rnh1, Ribonuclease H1, Drosophila melanogaster

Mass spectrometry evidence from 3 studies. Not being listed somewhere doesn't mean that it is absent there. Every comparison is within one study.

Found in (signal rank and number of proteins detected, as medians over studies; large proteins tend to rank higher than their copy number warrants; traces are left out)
prepupa; rank 4100 of 6900 (1 study)

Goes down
P. entomophila infection (16 h) vs uninfected — dissected guts of adult female Drosophila melanogaster — 1.7× (n=5)

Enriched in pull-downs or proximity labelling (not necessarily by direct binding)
meta-loop anchor L24_A28 DNA vs control DNA pull-down — DNA pull-downs of in vitro assembled chromatin from Drosophila melanogaster embryo extract incubated with adult head nuclear extract — 2.1× (n=3)